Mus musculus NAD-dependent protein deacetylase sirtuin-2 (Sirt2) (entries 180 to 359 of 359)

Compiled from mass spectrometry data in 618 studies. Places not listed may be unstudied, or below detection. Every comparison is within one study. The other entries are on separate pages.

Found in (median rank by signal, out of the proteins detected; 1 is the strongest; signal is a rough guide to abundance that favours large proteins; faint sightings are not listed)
* AML12 cells  #2300 of 4100 (3 studies, 2100 to 2800)
* colon  #3200 of 7500 (5 studies, 1800 to 3500)
* bEnd.3 cells  #2700 of 5300 (2 studies, 2600 to 2800)
* gastric epithelial cells  #2400 of 4400 (1 study)
* lung tumor  #2600 of 5000 (2 studies)
* lung fibroblasts  #3100 of 7100 (1 study)
* MutuDC cells  #3000 of 6400 (1 study)
* CD8+ T cells  #3100 of 6800 (10 studies, middle half 2500 to 3200)
* small cell lung cancer cells  #2900 of 5700 (1 study)
* skin fibroblasts  #2800 of 5400 (1 study)
* neuroblastoma tumor  #3400 of 8200 (2 studies, 2800 to 4100)
* embryonic fibroblasts  #3100 of 6700 (15 studies, middle half 2800 to 4100)
* mesangial cells  #2200 of 3500 (1 study)
* embryo head  #3300 of 7400 (1 study)
* hepatocytes  #3200 of 7100 (2 studies, 3100 to 3300)
* glomerular endothelial cells  #2400 of 4000 (1 study)
* activated CD4+ T cells  #2600 of 4600 (2 studies, 2100 to 3200)
* ovary  #3200 of 6900 (2 studies, 2800 to 3700)
* intestine  #3500 of 7800 (2 studies, 3400 to 3600)
* ML-1 cells  #3300 of 7000 (1 study)
* spleen B cells  #3000 of 5900 (2 studies, 2900 to 3200)
* MH22a cells  #3100 of 6300 (1 study)
* IMG microglial cells  #3500 of 7700 (2 studies, 3100 to 3900)
* cytotoxic T cells  #3200 of 6600 (5 studies, 2600 to 3900)
* spinal cord neural stem cells  #2900 of 5400 (1 study)
* back skin  #2400 of 3600 (1 study)
* alveolar type 2 cells  #2500 of 3700 (1 study)
* forepaw  #2400 of 3500 (1 study)
* morula  #2700 of 4300 (2 studies, 2200 to 3100)
* embryo  #3000 of 5400 (2 studies, 2100 to 3900)
* CD4+ T cells  #3500 of 7100 (7 studies, 1500 to 4900)
* RAW264.7 cells  #2900 of 5100 (4 studies, 1000 to 3100)
* fibroblasts  #3700 of 7900 (1 study)
* C2C12 cells  #3200 of 6100 (2 studies, 3100 to 3400)
* pancreatic cancer cells  #3500 of 7100 (1 study)
* preCFU-E bone marrow progenitors  #2800 of 4400 (1 study)
* small intestine epithelium  #3000 of 4900 (1 study)
* T cells  #3500 of 6800 (2 studies, 3400 to 3600)
* primary myoblasts  #3300 of 6000 (1 study)
* Th2 cells  #3600 of 7200 (2 studies, 3100 to 4200)
* cecum  #2800 of 4200 (1 study)
* Neuro-2a cells  #3800 of 7200 (2 studies, 3600 to 3900)
* calvarial osteoblasts  #3100 of 4800 (1 study)
* BV-2 cells  #3500 of 6200 (3 studies, 2300 to 4200)
* Ba/F3 cells  #3400 of 5700 (1 study)
* cancer-associated fibroblasts  #3400 of 5500 (1 study)
* somites  #4000 of 7500 (1 study)
* B16-F10 cells  #4000 of 7400 (1 study)
* calvaria  #3100 of 4600 (1 study)
* colon epithelium (Mus musculus with Citrobacter rodentium)  #3700 of 6300 (1 study)
* pancreatic epithelial cells  #3500 of 5400 (1 study)
* marginal zone B cells  #3300 of 4900 (1 study)
* splenic marginal zone B cells  #3300 of 4900 (1 study)
* NSC-34 cells  #3900 of 6300 (1 study)
* BMA3.1A7 cells  #3700 of 5500 (1 study)
* anterior presomitic mesoderm  #4300 of 7500 (1 study)
* J774A.1 cells  #3800 of 5900 (1 study)
* blood progenitor cells  #4500 of 8300 (1 study)
* head  #3800 of 5800 (1 study)
* mIMCD3 cells  #3700 of 5400 (1 study)
* lung adenocarcinoma cells  #3800 of 5500 (1 study)
* intestinal epithelial cells  #4400 of 7300 (1 study)
* posterior presomitic mesoderm  #4400 of 7400 (1 study)
* spermatogonia  #4400 of 7300 (1 study)
* small intestine  #4300 of 6900 (1 study)
* NIH-3T3 cells  #4200 of 6800 (3 studies, 2700 to 4600)
* hematopoietic progenitor cells  #4500 of 6600 (1 study)
* pluripotent stem cells  #4800 of 7000 (1 study)
* embryonic stem cells  #4900 of 7200 (4 studies, 3400 to 5100)
* hepatoma cells  #5600 of 8600 (1 study)

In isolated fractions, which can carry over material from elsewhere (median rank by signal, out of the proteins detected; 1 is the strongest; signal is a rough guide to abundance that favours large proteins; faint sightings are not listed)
* brain and spinal cord, myelin  #9 of 4400 (1 study)
* brain, myelin  #9 of 640 (5 studies, 6 to 12)
* spinal cord, insoluble fraction  #69 of 3800 (1 study)
* striatum, synaptosomes  #170 of 7800 (1 study)
* synaptosomes  #120 of 2300 (2 studies, 110 to 120)
* brain, membranes  #160 of 3700 (4 studies, 120 to 250)
* cerebral cortex, synaptoneurosomes  #210 of 5500 (2 studies, 150 to 270)
* brain, synaptic vesicles  #170 of 3100 (1 study)
* brain, synaptoneurosomes  #200 of 4300 (1 study)
* cerebellum, synaptic membranes  #220 of 3000 (1 study)
* cerebral cortex, synaptosomes  #340 of 6400 (2 studies, 320 to 360)
* striatum, synaptic membranes  #260 of 3000 (1 study)
* brain, extracellular vesicles  #210 of 1700 (4 studies, 110 to 340)
* hippocampus, P2 membrane fraction  #280 of 2900 (1 study)
* frontal cortex, synaptosomes  #300 of 2800 (1 study)
* forebrain, integral membranes  #260 of 1900 (1 study)
* inferior colliculus, synaptosome-enriched P2 fraction  #450 of 4700 (1 study)
* sciatic nerve, myelin  #230 of 1000 (1 study)
* hippocampus, synaptosomes  #520 of 4800 (5 studies, 280 to 990)
* hippocampus, cytosol  #760 of 7800 (1 study)
* brain, mitochondria  #450 of 2700 (2 studies, 200 to 700)
* brain, synaptosomes  #370 of 1800 (1 study)
* hippocampus, synaptic membranes  #510 of 2900 (1 study)
* prefrontal cortex, synaptic membranes  #560 of 3100 (1 study)
* cerebral cortex, cytosol  #930 of 8200 (1 study)
* striatum synaptosomes, synaptosomes  #560 of 2500 (1 study)
* brain microvessels, microvascular fragments  #1100 of 9100 (1 study)
* gastrocnemius muscle, soluble fraction  #880 of 4300 (1 study)
* heart, mitochondria  #760 of 3000 (1 study)
* skeletal muscle, soluble fraction  #870 of 3100 (1 study)
* gonadal white adipocytes, culture medium  #1600 of 6900 (1 study)
* bone marrow, membranes  #2000 of 8500 (1 study)
* lung, nuclear extract  #1800 of 7400 (1 study)
* liver, cytoplasm  #1800 of 6600 (1 study)
* bone marrow, cytoplasm  #1900 of 7300 (1 study)
* kidney, nuclear extract  #2000 of 7200 (1 study)

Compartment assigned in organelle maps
* actin-binding proteins  cortical neurons
* cytoplasm  liver

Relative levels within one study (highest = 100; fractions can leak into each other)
* brain 100, kidney 14, liver 13
* lung 100, thymus 40, spleen 37, kidney 29
* late 2-cell embryo 100, 4-cell embryo 100, late 1-cell embryo 99, MII oocytes 97, down to blastocyst 33
* microglia 100, cultured microglia 55, BV-2 cells 20
* brain 100, liver 14, kidney 12
* brain 100, stomach 10, skeletal muscle 10, subcutaneous white adipose tissue 9, down to small intestine 4
* dorsal spinal cord 100, sciatic nerve 20, dorsal root ganglion 10, paw skin 5
* fractions of neural stem cells: whole 100, cytosol 100, nucleus 41
* septum 100, tectum 97, striatum 85, cerebellum 47, down to olfactory bulb 23

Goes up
* primary B cells from mouse lymph nodes; activated vs naive: 1.6-fold (n=3)
* single pre-implantation mouse embryos; mTOR inhibitor (5 days) vs normal E4.5: 1.5-fold (n=4)
* cytoplasmic fraction of bone marrow cells from INR leukemic mice co-cultured with bone marrow endothelial cells; Compound 27 Elovl1 inhibitor (5 days) vs vehicle: 1.6-fold (n=3)
* cortex and hippocampus of mouse brain; Lamp2a knockout vs wild type: 1.7-fold (n=3)
* brain of C57BL/6J mice; 4 weeks vs 1 week of age: 12-fold (n=9)
* brown adipose tissue of mice; 12 weeks high-fat diet vs chow diet, in wild type: 1.3-fold (n=4)
* EpCAM+ colonic epithelial cells sorted from distal colon of C57BL/6 mice; C. rodentium-attached vs non-attached cells, wild-type infection at 6 dpi: 1.6-fold (n=3)
* EpCAM+ colonic epithelial cells sorted from distal colon of C57BL/6 mice; C. rodentium-attached vs non-attached cells, CRM12 infection at 6 dpi: 1.4-fold (n=3)
* immortalized mouse embryonic fibroblasts; Lonp1 siRNA knockdown (48 h) vs non-targeting siRNA: quantified only in LONP1 KD (n=3)
* heart of young mice; cardiac-specific Cox10 knockout vs wild type: 1.6-fold (n=5)
* neutrophils differentiated from mouse Hoxb8 cells for 4 days vs mouse Hoxb8 cell-derived progenitors, before differentiation; day 4 neutrophils vs day 0 progenitors, control cells: 4.2-fold (n=3)
* mini-gut organoids grown in Matrigel from mouse Lgr5+ intestinal stem cells; differentiated (Wnt inhibition, IWP-2) vs crypt-like (Wnt stimulation, CHIR99021): 1.5-fold (n=3)
* kidney of C57BL/6J mice; 4 weeks vs 1 week of age: 1.6-fold (n=10)
* whole lenses of postnatal day 1 C57BL/6J mice vs whole lenses of embryonic day 15.5 C57BL/6J mice; postnatal day 1 vs embryonic day 15.5, wild type: 1.5-fold (n=3)
* whole lenses of postnatal day 30 C57BL/6J mice vs whole lenses of postnatal day 1 C57BL/6J mice; postnatal day 30 vs postnatal day 1, wild type: 1.5-fold (n=3)
* cytoplasmic fraction of livers from 3-month-old C57BL/6 mice; hepatocyte-specific Atg7 knockout vs control: 1.6-fold
* quiescent primary lung fibroblasts from mice, grown to confluence in culture; 32 °C vs 37 °C, both in 350 mOsm/l medium: 1.5-fold (n=2)
* oocytes isolated from mouse ovaries; postnatal day 15 vs day 10: 1.9-fold (n=6)
* pancreatic islets of female mice; beta-cell Vps41 knockout vs floxed control: 1.5-fold (n=3)
* sorted male germ cells from mouse testis; early pachytene vs zygotene spermatocytes: 1.6-fold (n=3)

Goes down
* cerebral cortex of 10-day-old mice; Pex2 knockout vs control: 1.7-fold (n=5)
* EpCAM+ colonic epithelial cells sorted from distal colon of C57BL/6 mice; CRM12 C. rodentium-attached cells (6 dpi) vs uninfected: 1.4-fold (n=3)
* mouse embryonic fibroblasts and early iPSC colonies during reprogramming with Yamanaka factors; CYLD-deficient vs wild-type, day 4 of reprogramming: 1.8-fold (n=3)
* mouse embryonic stem cells (E14TG2a) differentiated towards epiblast-like cells; 48 h of epiblast-like cell induction vs untreated: 1.7-fold (n=4)
* intestinal epithelial cells isolated from the colon of mice; wild-type Citrobacter rodentium infection vs uninfected: 1.4-fold (n=2)
* whole lenses of postnatal day 1 C57BL/6J mice; K6W-Ub transgenic vs wild type, at postnatal day 1: 1.4-fold (n=3)
* cytoplasmic fraction of livers from 3-month-old C57BL/6 mice; p62 T352A knock-in vs p62 wild type, both with hepatocyte Atg7 knockout: 1.5-fold
* purified monocytic myeloid-derived suppressor cells differentiated ex vivo from bone marrow of C57BL/6 mice vs ex vivo differentiated bone marrow-derived myeloid cells of C57BL/6 mice cultured in B16F0-MCSF conditioned medium; monocytic MDSC vs TAM: quantified only in TAM (n=3)
* testis of 11-month-old male mice; human aromatase overexpression (AROM+) vs wild type: 1.6-fold (n=3)

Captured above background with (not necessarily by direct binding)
* pull-downs with anti-gephyrin or control binders from cortex and hippocampus lysates of adult C57BL/6J mice vs pull-downs with control IgG from cortex and hippocampus lysates of adult C57BL/6J mice; anti-gephyrin antibody 3B11 pull-down vs control IgG pull-down: quantified only in 3B11 antibody (n=3, technical repeats)
* pull-downs with anti-gephyrin or control binders from cortex and hippocampus lysates of adult C57BL/6J mice; anti-gephyrin DARPin-hFc 27F3 pull-down vs control DARPin E3_5-hFc pull-down: quantified only in DARPin 27F3 (n=3, technical repeats)
* pull-downs with anti-gephyrin or control binders from cortex and hippocampus lysates of adult C57BL/6J mice; anti-gephyrin DARPin-hFc 27G2 pull-down vs control DARPin E3_5-hFc pull-down: quantified only in DARPin 27G2 (n=3, technical repeats)
* streptavidin pull-downs of TurboID-biotinylated proteins from hippocampus-cortex of adult C57BL/6J mice expressing TurboID in neurons after 5 days of biotin in drinking water; BIN1 isoform 1-TurboID vs cytosolic TurboID proximity labeling: 2.7-fold (n=9)
* streptavidin pull-downs from mouse MuTuDC dendritic cells expressing TurboID-IRAP; biotin added vs no biotin, after yeast cell uptake: quantified only in with biotin (n=4)

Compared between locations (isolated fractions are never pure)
* extracellular vesicles from mouse 4T1 breast cancer cells; MoVes vs large EVs: 4.1-fold lower (n=3)
* Mus musculus; brain capillary fraction vs whole brain lysate: 1.6-fold lower (n=4)
* Mus musculus; isolated brain endothelial cells vs full brain tissue: 13-fold lower (n=4)
* Mus musculus synaptic membranes; cerebellum vs hippocampus, males: 1.9-fold higher (n=4)
* Mus musculus; GFP-positive interneurons vs GFP-negative cells, both from sham mice: 2.3-fold higher (n=6)
* Mus musculus; GFP-positive interneurons vs GFP-negative cells, both sham: 1.7-fold higher (n=6)
* Mus musculus; dentate gyrus granule cells vs CA pyramidal cells: 1.7-fold lower (n=2)
* Mus musculus; dorsal spinal cord vs dorsal root ganglia: 10-fold higher (n=6)
* Mus musculus; kidney vs brain: 7.1-fold lower (n=2)
* Mus musculus; kidney vs brain: 8.2-fold lower (n=2)
* Mus musculus; liver vs brain: 7.8-fold lower (n=2)
* Mus musculus; liver vs brain: 7.2-fold lower (n=2)
* Mus musculus; lung vs kidney: 3-fold higher (n=3)
* mouse neural stem cells; nucleus vs whole cell input: 2.4-fold lower (n=4)
* mouse neural stem cells; nucleus vs cytosol: 2.3-fold lower (n=4)
* Mus musculus; sorted mast cells vs total peritoneal exudate cells: 3.7-fold higher (n=6)
* Mus musculus; outer nuclear layer vs photoreceptor segments, in control mice: 1.8-fold lower (n=6)
* Mus musculus T-cell blasts; exosomes vs parental cell lysate: 3.3-fold higher (n=3)

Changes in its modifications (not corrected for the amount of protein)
* S23 phosphorylation (Q8VDQ8): quiescent primary lung fibroblasts from mice, grown to confluence in culture; 32 °C vs 37 °C, both in 350 mOsm/l medium: 1.4-fold higher (n=2)
* S25 phosphorylation (Q8VDQ8): quiescent primary lung fibroblasts from mice, grown to confluence in culture; 32 °C vs 37 °C, both in 350 mOsm/l medium: 1.7-fold higher (n=2)
* S368 phosphorylation (Q8VDQ8): mouse Ba/F3 pro-B cells expressing JAK2; ruxolitinib and EPO vs EPO alone, wild-type JAK2: 2-fold lower (n=4)
* S368 phosphorylation (Q8VDQ8): mouse Ba/F3 cells expressing FLT3-ITD with the insertion in the juxtamembrane domain; quizartinib (24 h) vs untreated: 1.6-fold lower (n=4)
* S368 phosphorylation (Q8VDQ8): mouse NIH3T3 cell clones stably expressing human Erk1; day 3 vs day 1 after plating, wild-type Erk1: 4.3-fold lower (n=3)
* S368 phosphorylation (Q8VDQ8): mouse NIH3T3 cell clones stably expressing human Erk1; day 3 vs day 1 after plating, Erk1 R84H: 2-fold lower (n=3)
* S372 phosphorylation (Q8VDQ8): mouse Ba/F3 pro-B cells expressing JAK2 V617F; Ybx1 shRNA knockdown vs non-targeting shRNA: 3.5-fold higher (n=4)
* S372 phosphorylation (Q8VDQ8): cortex of 4-6 week-old mice; TrkC D240A;D242A knock-in vs wild type: 1.5-fold lower (n=4)
* S372 phosphorylation (Q8VDQ8): ULK1/ULK2 double knockout mouse embryonic fibroblasts; HBSS starvation (1 h) vs fed DMEM, in ULK1-re-expressing cells: 1.6-fold higher (n=5)
* S372 phosphorylation (Q8VDQ8): quiescent primary lung fibroblasts from mice, grown to confluence in culture; 32 °C vs 37 °C, both in 350 mOsm/l medium: 1.7-fold higher (n=2)
* T27 phosphorylation (Q8VDQ8): quiescent primary lung fibroblasts from mice, grown to confluence in culture; 32 °C vs 37 °C, both in 350 mOsm/l medium: 1.8-fold higher (n=2)